## Danio rerio necab2 (N-terminal EF-hand calcium-binding protein 2)

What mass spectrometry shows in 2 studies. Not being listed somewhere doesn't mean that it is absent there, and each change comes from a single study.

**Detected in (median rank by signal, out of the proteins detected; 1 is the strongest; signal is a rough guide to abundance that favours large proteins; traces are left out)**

- telencephalon: rank 260 of 700 (1 study)
- tectum and habenula: rank 310 of 720 (1 study)
- embryo: rank 1100 of 1500 (1 study)